# RAPSN – Receptor associated protein of the synapse, Sus scrofa

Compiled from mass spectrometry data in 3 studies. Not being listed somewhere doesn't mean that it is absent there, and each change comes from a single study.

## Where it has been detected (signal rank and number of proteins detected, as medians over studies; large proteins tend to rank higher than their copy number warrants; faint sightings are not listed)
pancreatic ductal organoids	rank 330 of 8300 (1 study)
pituitary gland	rank 550 of 6400 (1 study)
pancreas	rank 610 of 6900 (1 study)